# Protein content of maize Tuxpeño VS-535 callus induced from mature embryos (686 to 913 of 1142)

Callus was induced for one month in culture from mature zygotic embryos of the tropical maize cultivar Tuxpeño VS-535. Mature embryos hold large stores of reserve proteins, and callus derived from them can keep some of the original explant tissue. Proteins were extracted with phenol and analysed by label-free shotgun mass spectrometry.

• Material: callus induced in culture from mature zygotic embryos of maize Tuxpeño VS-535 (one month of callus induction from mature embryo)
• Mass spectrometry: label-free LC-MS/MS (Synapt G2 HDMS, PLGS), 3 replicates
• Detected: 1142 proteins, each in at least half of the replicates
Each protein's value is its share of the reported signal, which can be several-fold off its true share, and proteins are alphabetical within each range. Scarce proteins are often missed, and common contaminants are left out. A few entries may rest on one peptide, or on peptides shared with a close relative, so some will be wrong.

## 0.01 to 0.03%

| Gene or accession | Protein |
| --- | --- |
| A0A1X8FXB2 | Uncharacterized protein |
| adh1F | Cystathionine beta synthase domain protein1 |
| ADK2_1 | Adenosine kinase 2 |
| ALDH2B7 | Aldehyde dehydrogenase family 2 member B7_ mitochondrial |
| apx | Cytosolic ascorbate peroxidase |
| ASP1_3 | Aspartate aminotransferase |
| At3g15020 | Malate dehydrogenase |
| atp1 | ATP synthase subunit alpha |
| atp1-a2 | ATP synthase subunit alpha |
| ATPA | ATP synthase subunit alpha, mitochondrial |
| ATPA_0 | ATP synthase subunit alpha |
| B4F820 | Triosephosphate isomerase, chloroplastic |
| B4FCE2 | Triosephosphate isomerase, chloroplastic |
| B4FDF4 | Triosephosphate isomerase, chloroplastic |
| B4FJS6 | Ribosomal_L2_C domain-containing protein |
| B4FK87 | Chitin-binding type-1 domain-containing protein |
| B4FNQ5 | Histone H4 |
| B4FQL4 | 6PGD domain-containing protein |
| B4FTD1 | Glutathione S-transferase III |
| B6SH83 | RuBisCO large subunit-binding protein subunit beta |
| B6SI83 | 40S ribosomal protein S5 |
| B6SIK8 | Elongation factor 1-beta |
| B6SJB3 | Peroxiredoxin |
| B6SK79 | 60S ribosomal protein L4 |
| B6SP06 | Glycine-rich protein 2b |
| B6SQU6 | 60S ribosomal protein L9 |
| B6STH5 | Phosphoglycerate kinase |
| B6T1G9 | Elongation factor 1-beta |
| B6T281 | 40S ribosomal protein S14 |
| B6T3L6 | 60S ribosomal protein L4 |
| B6T7Z4 | 60S ribosomal protein L9 |
| B6T8L6 | Fructokinase-2 |
| B6T8M9 | Mitochondrial prohibitin complex protein 2 |
| B6T9G3 | Alpha-1_4-glucan-protein synthase 1 |
| B6TCJ1 | Mitochondrial prohibitin complex protein 2 |
| B6TGF1 | Malate dehydrogenase |
| B6THN2 | RuBisCO large subunit-binding protein subunit beta |
| B6TIC4 | 40S ribosomal protein SA |
| B6TPH0 | Lactoylglutathione lyase |
| B6TS73 | 60S ribosomal protein L9 |
| B6TSR0 | 60S ribosomal protein L9 |
| B6U2B9 | Glycine-rich protein 2b |
| B6U4A3 | Heat shock 70 kDa protein |
| B6UG30 | Triosephosphate isomerase |
| B6UGR9 | 60S ribosomal protein L10-3 |
| B7ZYP6 | pyruvate, phosphate dikinase |
| B7ZYU3 | PfkB domain-containing protein |
| B8A0T6 | Aspartate aminotransferase |
| B8A2B4 | WD_REPEATS_REGION domain-containing protein |
| BIPE3_4 | Luminal-binding protein 3 |
| C0HIV2 | SHMT domain-containing protein |
| C0P9G9 | CSD_1 domain-containing protein |
| C0P9K2 | Heat shock 70 kDa protein, mitochondrial |
| C0PA67 | Tubulin beta chain |
| C0PB04 | Ribosomal_S7 domain-containing protein |
| C0PDB0 | Phosphoglycerate kinase |
| C0PKI9 | CSD_1 domain-containing protein |
| C0PMC5 | Ribosomal_L2_C domain-containing protein |
| C4J100 | CBS domain-containing protein |
| C4J602 | hydroperoxide dehydratase |
| C4J938 | Ribosomal_L16 domain-containing protein |
| C4P9N1 | Nucleoside diphosphate kinase I |
| C5IHC4 | Pyruvate_ phosphate dikinase |
| C5IHC7 | Pyruvate_ phosphate dikinase |
| C5IHC9 | Pyruvate_ phosphate dikinase |
| C5IHD1 | Pyruvate_ phosphate dikinase |
| C5IHD3 | Pyruvate_ phosphate dikinase |
| C5IHD5 | Pyruvate_ phosphate dikinase |
| C5IHD6 | Pyruvate_ phosphate dikinase |
| C5IHD9 | Pyruvate_ phosphate dikinase |
| C5IHE1 | Pyruvate_ phosphate dikinase |
| C5IHE4 | Pyruvate_ phosphate dikinase |
| C5IHF1 | Pyruvate_ phosphate dikinase |
| CAT2_2 | Catalase |
| CDKF-2_26 | Putative cyclin-dependent kinase F-2 |
| Chib3H-h | Xylanase inhibitor protein 2 |
| CSD4 | CSD transcription factor |
| CYP74A2_0 | Allene oxide synthase 2 |
| D0EZP0 | Malate dehydrogenase |
| D2DMN0 | QM-like protein |
| EF2 | Elongation factor 2 |
| FER2 | Ferritin |
| GLYI-11_3 | Lactoylglutathione lyase |
| GS1-5 | Glutamine synthetase |
| GST3 | Glutathione S-transferase 3 |
| gst3b | Glutathione transferase III(B) |
| H3C2 | Histone H3.2 |
| hsp70-4 | Heat shock protein 70 kDa |
| hsp70-5 | Heat shock protein 70 kDa |
| HSP7M_3 | Heat shock protein_ mitochondrial |
| HSP81-1_1 | Heat shock protein 81-1 |
| HSP82 | Heat shock protein 82 |
| LOC100037830 | Thioredoxin domain-containing protein |
| LOC100191222 | Triosephosphate isomerase |
| LOC100191314 | 60S ribosomal protein L4-1 |
| LOC100191368 | 60S ribosomal protein L7-2 |
| LOC100191408 | Heat shock 70 kDa protein, mitochondrial |
| LOC100191681 | 60S ribosomal protein L2 |
| LOC100193000 | Triose phosphate isomerase2 |
| LOC100194345 | 40S ribosomal protein S17-1 |
| LOC100196928 | Heat shock protein 90 kDa |
| LOC100216946 | Guanine nucleotide-binding protein beta subunit-like protein |
| LOC100272368 | Heat shock protein 90-2 |
| LOC100272772 | Monodehydroascorbate reductase 5 mitochondrial |
| LOC100272870 | Acidic endochitinase |
| LOC100273118 | 40S ribosomal protein S3a |
| LOC100281040 | Aconitate hydratase |
| LOC100281870 | 60S ribosomal protein L7-2 |
| LOC100282598 | Vacuolar proton pump subunit B |
| LOC100283846 | CBS domain protein |
| LOC100285374 | Heat shock 70 kDa protein |
| LOC100285497 | UDP-glucose 6-dehydrogenase |
| LOC100286294 | 40S ribosomal protein S14 |
| LOC100286306 | Vacuolar proton pump subunit B |
| LOC100304277 | Aconitate hydratase |
| LOC100304315 | Aconitate hydratase |
| LOC100381466 | Putative elongation factor 1-gamma 2 |
| LOC100382075 | 60S ribosomal protein L4-1 |
| LOC103641586 | 60S ribosomal protein L12-3 |
| LOC103647533 | Heat shock protein 90-2 |
| LOC542115 | Lactoylglutathione lyase |
| LOC542327 | Vacuolar proton pump3 |
| LOC542341 | 40S ribosomal protein S8 |
| LOC542414 | Beta-glucosidase_ chloroplastic |
| LOC732806 | Restorer of fertility2 |
| lox1 | Lipoxygenase |
| MubC5 | Polyubiquitin |
| Os02g0220500_0 | Elongation factor 1-gamma 2 |
| Os07g0662500 | Elongation factor 1-beta |
| Os08g0191100_2 | Aconitate hydratase |
| Os08g0191100_8 | Aconitate hydratase |
| P13867 | Alpha-amylase/trypsin inhibitor |
| P19950 | Small ribosomal subunit protein uS11z |
| P19951 | Small ribosomal subunit protein uS11y |
| PAL1 | Phenylalanine/tyrosine ammonia-lyase |
| PER1 | 1-Cys peroxiredoxin PER1 |
| PER1_1 | 1-Cys peroxiredoxin PER1 |
| PHB2 | Prohibitin |
| PHB3_0 | Prohibitin-3_ mitochondrial |
| ppdk | Pyruvate_ phosphate dikinase |
| PPDK1 | Pyruvate orthophosphate dikinase 1 |
| PPDK1_1 | Pyruvate_ phosphate dikinase 1_ chloroplastic |
| Q41752 | Clone MubG1 ubiquitin |
| Q9LKY5 | Tubulin alpha chain |
| Q9SBJ2 | 6-phosphogluconate dehydrogenase isoenzyme A |
| RACK1A_1 | Guanine nucleotide-binding protein subunit beta-like protein A |
| REFA1_6 | Elongation factor 1-alpha |
| rf2 | T-cytoplasm male sterility restorer factor 2 |
| RPL10 | Large ribosomal subunit protein uL16 |
| RPL4A_0 | 60S ribosomal protein L4-1 |
| RPL4A_1 | 60S ribosomal protein L4-1 |
| RPL4A_3 | 60S ribosomal protein L4-1 |
| RPL7D_0 | 60S ribosomal protein L7-4 |
| RPL8_1 | 60S ribosomal protein L8 |
| RPL9_0 | 60S ribosomal protein L9 |
| RPL9_1 | 60S ribosomal protein L9 |
| RPS17D | 40S ribosomal protein S17-4 |
| RPS3A_1 | 40S ribosomal protein S3a |
| RPS8 | Small ribosomal subunit protein eS8 |
| RPS8_0 | 40S ribosomal protein S8 |
| RUBB_1 | RuBisCO large subunit-binding protein subunit beta_ chloroplastic |
| SHM4_0 | Serine hydroxymethyltransferase |
| SHM4_5 | Serine hydroxymethyltransferase |
| tif-4A3 | Translational initiation factor eIF-4A |
| TPIC_0 | Triosephosphate isomerase_ chloroplastic |
| TPIC_4 | Triosephosphate isomerase_ chloroplastic |
| TUBA3 | Tubulin alpha-3 chain |
| TUBA6 | Tubulin alpha-6 chain |
| UAM3_0 | UDP-arabinopyranose mutase 3 |
| UAM3_2 | ATP-dependent DNA helicase |
| UBQ10 | Polyubiquitin 10 |
| UGD2 | UDP-glucose 6-dehydrogenase |
| VATB1_1 | Vacuolar proton pump subunit B |
| ZEAMMB73_Zm00001d003730 | Histone H3.2 |
| ZEAMMB73_Zm00001d004564 | Aconitate hydratase |
| ZEAMMB73_Zm00001d006008 | Heat shock protein 90-2 |
| ZEAMMB73_Zm00001d007824 | 60S ribosomal protein L4-1 |
| ZEAMMB73_Zm00001d010672 | Metacaspase type II |
| ZEAMMB73_Zm00001d013076 | 60S ribosomal protein L4-1 |
| ZEAMMB73_Zm00001d013410 | Actin-1 |
| ZEAMMB73_Zm00001d013777 | Myb-like domain-containing protein |
| ZEAMMB73_Zm00001d013842 | Heat shock 70 kDa protein |
| ZEAMMB73_Zm00001d015327 | Ubiquitin1 |
| ZEAMMB73_Zm00001d016198 | Aspartate aminotransferase |
| ZEAMMB73_Zm00001d016358 | Putative elongation factor 1-gamma 2 |
| ZEAMMB73_Zm00001d018957 | 60S ribosomal protein L4-1 |
| ZEAMMB73_Zm00001d018975 | Heat shock 70 kDa protein 14 |
| ZEAMMB73_Zm00001d020898 | Heat shock protein 90-2 |
| ZEAMMB73_Zm00001d022085 | UDP-arabinopyranose mutase 3 |
| ZEAMMB73_Zm00001d022513 | Elongation factor 1-beta |
| ZEAMMB73_Zm00001d023223 | Ferritin |
| ZEAMMB73_Zm00001d023994 | Beta-glucosidase_ chloroplastic |
| ZEAMMB73_Zm00001d024245 | Glyoxylase1 |
| ZEAMMB73_Zm00001d024633 | Monodehydroascorbate reductase 5 mitochondrial |
| ZEAMMB73_Zm00001d024952 | Aconitate hydratase |
| ZEAMMB73_Zm00001d025381 | Histone H3.2 |
| ZEAMMB73_Zm00001d026224 | 60S ribosomal protein L12 |
| ZEAMMB73_Zm00001d026254 | 60S ribosomal protein L7-2 |
| ZEAMMB73_Zm00001d027558 | Aconitate hydratase 1 |
| ZEAMMB73_Zm00001d027919 | 40S ribosomal protein SA |
| ZEAMMB73_Zm00001d028260 | Glutamine synthetase |
| ZEAMMB73_Zm00001d030859 | Serine hydroxymethyltransferase |
| ZEAMMB73_Zm00001d033128 | 60S ribosomal protein L10-3 |
| ZEAMMB73_Zm00001d035038 | Fructokinase-like 1 chloroplastic |
| ZEAMMB73_Zm00001d035901 | 60S ribosomal protein L9 |
| ZEAMMB73_Zm00001d035902 | 60S ribosomal protein L9 |
| ZEAMMB73_Zm00001d036401 | Endoplasmin-like protein |
| ZEAMMB73_Zm00001d036961 | Vacuolar proton pump subunit B |
| ZEAMMB73_Zm00001d037501 | 23-bisphosphoglycerate-independent phosphoglycerate mutase 1 |
| ZEAMMB73_Zm00001d038163 | Pyruvate orthophosphate dikinase1 |
| ZEAMMB73_Zm00001d038579 | Phosphoglycerate kinase |
| ZEAMMB73_Zm00001d040704 | ATP-dependent DNA helicase |
| ZEAMMB73_Zm00001d045577 | 60S ribosomal protein L9-1 |
| ZEAMMB73_Zm00001d045706 | Restorer of fertility2 |
| ZEAMMB73_Zm00001d048021 | Allene oxide synthase1 |
| ZEAMMB73_Zm00001d048158 | 40S ribosomal protein S3a |
| ZEAMMB73_Zm00001d048253 | 40S ribosomal protein Sa-1 |
| ZEAMMB73_Zm00001d048256 | 40S ribosomal protein Sa-1 |
| ZEAMMB73_Zm00001d048346 | Acidic ribosomal protein P40 |
| ZEAMMB73_Zm00001d053630 | 40S ribosomal protein S8 |
| ZEAMMB73_Zm00001d053834 | Polyubiquitin containing 7 ubiquitin monomers |
| ZEAMMB73_Zm00001d054089 | Putative TCP-1/cpn60 chaperonin family protein isoform 1 |
| Zm00014a_008307 | Leucine aminopeptidase 2_ chloroplastic |
| Zm00014a_013674 | Phosphoglycerate kinase |
| Zm00014a_013916 | Aconitate hydratase |
| Zm00014a_014851 | Putative aconitate hydratase_ cytoplasmic |
| Zm00014a_017998 | 40S ribosomal protein S3a |
| Zm00014a_032566 | HATPase_c domain-containing protein |